**CTHT_0057150, DNA replication licensing factor MCM4 in Chaetomium thermophilum**

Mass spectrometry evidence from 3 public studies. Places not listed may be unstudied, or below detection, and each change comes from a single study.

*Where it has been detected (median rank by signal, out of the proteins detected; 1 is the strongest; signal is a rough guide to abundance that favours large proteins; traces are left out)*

mycelium	no. 740 of 3700 (1 study)
cultured cells	no. 1900 of 5000 (1 study)

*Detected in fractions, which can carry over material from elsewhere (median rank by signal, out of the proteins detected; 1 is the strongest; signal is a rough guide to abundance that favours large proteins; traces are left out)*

cultured cells, high-molecular-weight SEC fractions	no. 800 of 3000 (1 study)